Title: Glycine max argS Arginyl-tRNA synthetase

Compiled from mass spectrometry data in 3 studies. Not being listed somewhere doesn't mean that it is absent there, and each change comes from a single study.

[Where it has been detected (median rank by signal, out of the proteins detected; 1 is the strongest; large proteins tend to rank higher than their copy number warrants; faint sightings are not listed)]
  leaf; rank 2000 of 7200 (1 study)
  radicle; rank 1400 of 3100 (1 study)
  root; rank 2600 of 5500 (1 study)